# Rox8, FI04408p, Drosophila melanogaster

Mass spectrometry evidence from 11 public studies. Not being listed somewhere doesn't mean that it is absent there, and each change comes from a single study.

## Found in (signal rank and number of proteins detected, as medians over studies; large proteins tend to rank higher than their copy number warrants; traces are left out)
- S2R+ cells | #1000 of 4200 (1 study)
- S2 cells | #840 of 1400 (1 study)
- S2 cells (Drosophila melanogaster with Cricket paralysis virus) | #840 of 1400 (1 study)
- testis | #1800 of 5700 (1 study)
- embryo | #960 of 1600 (1 study)
- head | #1900 of 5300 (3 studies, 1600 to 2600)
- whole body | #2600 of 4900 (2 studies, 1900 to 3300)
- prepupa | #3700 of 6900 (1 study)

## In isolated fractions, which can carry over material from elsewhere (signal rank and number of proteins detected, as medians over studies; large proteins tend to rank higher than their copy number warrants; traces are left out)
- embryo, nucleus | #720 of 3600 (1 study)

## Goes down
- salm knockdown vs wild type — indirect flight muscles of adult Drosophila melanogaster — 2.2x (n=2)

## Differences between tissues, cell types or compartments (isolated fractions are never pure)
- jump muscle vs flight muscle — Drosophila melanogaster — 2.8x lower (n=2)